Myotubularin-related protein 9 (MTMR9), Homo sapiens (entries 1 to 172 of 345)

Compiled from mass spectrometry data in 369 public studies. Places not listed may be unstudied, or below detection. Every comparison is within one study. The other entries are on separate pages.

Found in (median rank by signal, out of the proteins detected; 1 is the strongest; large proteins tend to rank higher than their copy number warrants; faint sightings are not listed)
- IMR-32 cells — rank 1200 of 3200 (1 study)
- KCNR cells — rank 1900 of 8700 (1 study)
- soleus muscle — rank 1800 of 5800 (1 study)
- midbrain organoids — rank 2000 of 6300 (1 study)
- A375R cells — rank 1900 of 5600 (1 study)
- perirhinal cortex — rank 1800 of 4900 (1 study)
- MAST109 cells — rank 2500 of 8700 (1 study)
- germinal vesicle oocytes — rank 2100 of 6000 (1 study)
- lung microvascular endothelial cells — rank 1900 of 4600 (1 study)
- white matter — rank 2400 of 6900 (1 study)
- CA1 region of hippocampus — rank 2100 of 5300 (1 study)
- iPSC-derived neurons — rank 2400 of 6900 (5 studies, 2200 to 4300)
- substantia nigra — rank 2100 of 5200 (1 study)
- osteoblasts — rank 2400 of 7100 (1 study)
- Mast97 cells — rank 2800 of 8700 (1 study)
- kidney tubules — rank 2100 of 5000 (1 study)
- IMR-90 cells — rank 2600 of 7500 (1 study)
- myocardium — rank 2300 of 6000 (1 study)
- pancreatic islets — rank 2500 of 6900 (1 study)
- entorhinal cortex — rank 2100 of 4800 (1 study)
- prefrontal cortex — rank 2900 of 8500 (1 study)
- induced neurons — rank 2600 of 7000 (4 studies, 1800 to 3900)
- left atrium — rank 2300 of 5300 (1 study)
- placenta barrier model — rank 2700 of 7000 (1 study)
- pericytes — rank 2600 of 6500 (1 study)
- mesenchymal stem cells — rank 2700 of 6900 (2 studies, 2100 to 3300)
- vertebra bone marrow — rank 2400 of 5400 (1 study)
- THP-1 macrophages (Homo sapiens with Vaccinia virus) — rank 2800 of 7200 (1 study)
- TIG-3 cells — rank 2700 of 6700 (1 study)
- SK-BR-3 cells — rank 2500 of 5600 (1 study)
- MDA-MB-231-LM2 cells — rank 2500 of 5600 (1 study)
- cortical organoids — rank 2600 of 6100 (1 study)
- cultured adipocytes — rank 2600 of 6000 (1 study)
- retinal pigment epithelium — rank 2900 of 7100 (1 study)
- dentate gyrus — rank 2400 of 4900 (1 study)
- temporal cortex — rank 2400 of 4800 (2 studies, 2200 to 2600)
- foreskin fibroblasts — rank 3000 of 7200 (1 study)
- giant cell tumor of bone cells — rank 2900 of 7000 (1 study)
- BE(2)-C cells — rank 3000 of 7400 (1 study)
- frontal cortex — rank 2600 of 5500 (2 studies, 2400 to 2800)
- bronchial epithelial cells — rank 2600 of 5500 (1 study)
- Flp-In 293 cells — rank 3100 of 7700 (1 study)
- pheochromocytoma cells — rank 2100 of 3600 (1 study)
- synovial membrane — rank 3000 of 7000 (1 study)
- pericytes (Homo sapiens with Human immunodeficiency virus 1 with Severe acute respiratory syndrome coronavirus 2) — rank 2900 of 6500 (1 study)
- NB1 cells — rank 3300 of 8300 (2 studies, 2800 to 3800)
- skeletal muscle fibers — rank 2100 of 3200 (1 study)
- pericytes (Homo sapiens with Severe acute respiratory syndrome coronavirus 2) — rank 2900 of 6500 (1 study)
- limbal epithelial stem cells — rank 2300 of 4100 (1 study)
- pancreatic neuroendocrine neoplasm — rank 3100 of 7000 (1 study)
- cultured breast cell line — rank 3100 of 6900 (1 study)
- bone marrow mesenchymal stem cells — rank 2700 of 5500 (2 studies, 2700 to 2800)
- bronchial epithelial cells (Homo sapiens with Severe acute respiratory syndrome-related coronavirus) — rank 2700 of 5400 (1 study)
- 2-cell embryo — rank 2900 of 6100 (1 study)
- pelvis bone marrow — rank 2700 of 5500 (1 study)
- brain microvascular endothelial cells — rank 2600 of 4900 (5 studies, 1600 to 4200)
- hippocampal graft (Homo sapiens with Mus musculus) — rank 3300 of 7600 (1 study)
- brain — rank 2700 of 5100 (3 studies, 2600 to 3500)
- iPSC-derived astrocytes (Homo sapiens with JC polyomavirus) — rank 3300 of 7600 (1 study)
- blood outgrowth endothelial cells — rank 3500 of 8300 (1 study)
- iPSC-derived cortical neurons — rank 2800 of 5500 (2 studies, 1900 to 3800)
- hippocampus — rank 2600 of 4700 (2 studies, 2500 to 2700)
- iPSC-derived endothelial cells — rank 3100 of 6700 (1 study)
- bronchial epithelial cells (Homo sapiens with Severe acute respiratory syndrome coronavirus 2) — rank 2800 of 5400 (1 study)
- left ventricle — rank 3000 of 6200 (3 studies, 2300 to 3400)
- BT-549 cells — rank 3200 of 7000 (3 studies, 2200 to 3400)
- MRC-5 cells — rank 2600 of 4700 (2 studies, 2000 to 3300)
- liver endothelial cells — rank 3500 of 8400 (1 study)
- meibomian gland carcinoma cells — rank 2400 of 3800 (1 study)
- hTERT RPE-1 cells — rank 3400 of 7800 (2 studies, 3100 to 3800)
- fibroblasts (Homo sapiens with human cytomegalovirus) — rank 3200 of 6600 (1 study)
- peripheral blood mononuclear cells — rank 3100 of 6300 (1 study)
- MDA-MB-468 cells — rank 3500 of 8200 (2 studies, 2600 to 4400)
- BT-474 cells — rank 2900 of 5600 (3 studies, 2600 to 6500)
- coronary artery endothelial cells — rank 2700 of 4800 (1 study)
- cerebral cortex — rank 2900 of 5600 (3 studies, 2300 to 3300)
- articular chondrocytes — rank 3300 of 7200 (1 study)
- double-positive cells — rank 3000 of 5800 (1 study)
- skull bone marrow — rank 2600 of 4300 (1 study)
- lung endothelial cells — rank 3600 of 8500 (1 study)
- neurons — rank 3000 of 5800 (1 study)
- sperm — rank 2800 of 5000 (3 studies, 2200 to 2800)
- femoral artery — rank 2400 of 3600 (1 study)
- glioblastoma cells — rank 3700 of 8700 (2 studies, 2900 to 4500)
- bone marrow mesenchymal stromal cells — rank 3000 of 5800 (1 study)
- NALM-6 cells — rank 3600 of 8100 (1 study)
- melanoma — rank 3400 of 7300 (1 study)
- iPSC-derived neural cells — rank 3600 of 8300 (1 study)
- blood neutrophils — rank 2800 of 5000 (1 study)
- MIA PaCa-2 cells — rank 3100 of 6100 (1 study)
- iPSC-derived dopaminergic neurons — rank 3700 of 8800 (1 study)
- kidney — rank 3200 of 6400 (1 study)
- right atrium — rank 2900 of 5200 (2 studies, 2500 to 3300)
- aortic endothelial cells — rank 3700 of 8600 (1 study)
- brain endothelial cells — rank 3700 of 8500 (1 study)
- mammary epithelial and breast cancer cell lines — rank 2700 of 4300 (1 study)
- AML cells — rank 3300 of 6600 (1 study)
- kidney tubular epithelial cells — rank 3900 of 9200 (1 study)
- fibroblasts (Homo sapiens with Murine respirovirus) — rank 3500 of 7300 (1 study)
- HMy2.C1R cells — rank 3600 of 7700 (1 study)
- THP-1 cells — rank 3200 of 6100 (7 studies, 2000 to 3700)
- embryoid bodies — rank 3500 of 7200 (1 study)
- cardiac endothelial cells — rank 3800 of 8400 (1 study)
- Merkel cell carcinoma xenograft tumor (Homo sapiens with Mus musculus) — rank 4300 of 11000 (1 study)
- trophectoderm-like cells — rank 3900 of 8600 (1 study)
- OCI-AML2 cells — rank 2800 of 4400 (1 study)
- T47D cells — rank 3100 of 5600 (3 studies, 2400 to 4300)
- MEL202 R625G-DEG cells — rank 3700 of 7900 (1 study)
- 1BR3-hTERT cells — rank 3600 of 7400 (1 study)
- THP-1 macrophages — rank 3100 of 5600 (4 studies, 1200 to 3600)
- KBM-7 cells — rank 3600 of 7500 (1 study)
- iPSC-derived macrophages — rank 4000 of 9100 (1 study)
- medulloblastoma tumor — rank 3800 of 8300 (1 study)
- iPSC-derived myoblasts — rank 3200 of 5700 (1 study)
- temporal lobe — rank 2600 of 3800 (1 study)
- iPSC-derived retinal pigment epithelium — rank 3600 of 7600 (1 study)
- kidney endothelial cells — rank 3900 of 8500 (1 study)
- interventricular septum — rank 3100 of 5400 (1 study)
- SW480 cells — rank 3900 of 8500 (2 studies, 3100 to 4700)
- lentoid bodies — rank 4000 of 8700 (1 study)
- ARPE-19 cells — rank 3900 of 8300 (1 study)
- HFFF-TERT fibroblasts (Homo sapiens with Human betaherpesvirus 5) — rank 3600 of 7000 (2 studies, 3100 to 4100)
- SH-SY5Y cells — rank 3800 of 8000 (10 studies, middle half 3500 to 4500)
- aortic valve — rank 2700 of 3800 (1 study)
- osteosarcoma cells — rank 3600 of 7100 (1 study)
- iPSC-derived astrocytes — rank 3600 of 6900 (3 studies, 3100 to 4600)
- embryonic stem cells — rank 3900 of 8100 (4 studies, 3400 to 5400)
- cardiac organoids — rank 3600 of 6600 (1 study)
- 293T cells — rank 3800 of 7600 (1 study)
- MRC-5 cells (Homo sapiens with Simian adenovirus Y25 with Severe acute respiratory syndrome coronavirus 2) — rank 3400 of 5900 (1 study)
- 293T cells (Homo sapiens with Severe acute respiratory syndrome coronavirus 2) — rank 3800 of 7600 (1 study)
- dental pulp stem cells — rank 2900 of 4400 (1 study)
- fibroblasts — rank 3700 of 7000 (2 studies, 3600 to 3800)
- U937 cells — rank 3700 of 6800 (2 studies, 3300 to 4000)
- lung — rank 4400 of 9800 (2 studies, 3800 to 5000)
- SEM cells — rank 4000 of 8100 (1 study)
- BJ-5ta cells — rank 3600 of 6400 (1 study)
- SK-MEL-147 cells — rank 4000 of 8000 (1 study)
- ovarian clear cell carcinoma cells — rank 3500 of 6100 (1 study)
- LS180 cells — rank 4700 of 11000 (1 study)
- U1 cells (Homo sapiens with Human immunodeficiency virus 1) — rank 3600 of 6400 (1 study)
- HFFF-TERT fibroblasts (Homo sapiens with human cytomegalovirus) — rank 3800 of 7300 (1 study)
- pancreatic cancer cells — rank 3800 of 7000 (2 studies, 2400 to 5100)
- urothelial cells (Homo sapiens with BK polyomavirus) — rank 3900 of 7500 (1 study)
- Flp-In T-REx 293 cells — rank 4100 of 8300 (1 study)
- endothelial colony forming cells — rank 4100 of 8300 (1 study)
- HAP1 cells — rank 3900 of 7400 (6 studies, 1500 to 5000)
- Hs 578T cells — rank 3400 of 5500 (1 study)
- HUVEC — rank 3900 of 7500 (4 studies, 3800 to 5100)
- endothelial cells — rank 3000 of 4300 (1 study)
- iPSC-derived midbrain dopaminergic neurons — rank 3800 of 6800 (2 studies, 3000 to 4500)
- LNCaP cells — rank 3700 of 6600 (3 studies, 3500 to 4700)
- urothelial cells — rank 4000 of 7500 (1 study)
- umbilical vein endothelial cells — rank 3600 of 6200 (2 studies, 3500 to 3700)
- NCI-H929 cells — rank 4300 of 8500 (1 study)
- medulloblastoma — rank 4000 of 7700 (2 studies, 3700 to 4300)
- hepatic stellate cells — rank 3700 of 6400 (1 study)
- A-498 cells — rank 4000 of 7400 (1 study)
- hESC-derived organoids — rank 3900 of 7200 (1 study)
- synovial fibroblasts — rank 3600 of 6000 (1 study)
- LNCaP AI cells — rank 3800 of 6700 (1 study)
- SUM159PT cells — rank 3700 of 6400 (3 studies, 2100 to 3800)
- mesangial cells — rank 3900 of 6800 (1 study)
- RKO cells — rank 4000 of 7300 (2 studies, 3400 to 4600)
- HCCLM3 cells — rank 3600 of 5800 (1 study)
- neutrophils — rank 3300 of 5000 (1 study)
- A375 cells — rank 3700 of 6200 (9 studies, middle half 3500 to 4400)
- skin fibroblasts — rank 3600 of 5700 (3 studies, 2900 to 3800)
- MEG-01 cells — rank 4100 of 7300 (2 studies, 3100 to 5000)
- HEK293 cells — rank 4200 of 7700 (18 studies, middle half 3800 to 4800)
- HMC3 cells — rank 4300 of 8200 (1 study)
- T-REx-293 cells — rank 4000 of 7100 (2 studies, 3600 to 4400)